# Drosophila melanogaster Dmel\CG15211 (RE01453p)

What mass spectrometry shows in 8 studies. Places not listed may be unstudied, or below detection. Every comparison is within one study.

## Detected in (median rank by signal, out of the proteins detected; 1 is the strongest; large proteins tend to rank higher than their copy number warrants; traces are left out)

- prepupa  no. 510 of 6900 (1 study)
- larva  no. 830 of 5100 (2 studies, 820 to 840)
- head  no. 1900 of 5300 (3 studies, 1000 to 2100)
- testis  no. 3300 of 5700 (1 study)

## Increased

- indirect flight muscles of adult Drosophila melanogaster; salm knockdown vs wild type: 2.4-fold (n=2)

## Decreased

- Drosophila S2R+ cells; Fl(2)d knockdown vs lacZ control knockdown: 5.3-fold (n=4)
- Drosophila S2R+ cells; Virilizer knockdown vs lacZ control knockdown: 2.9-fold (n=4)

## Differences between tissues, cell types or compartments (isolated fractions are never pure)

- Drosophila melanogaster; jump muscle vs flight muscle: 17-fold higher (n=2)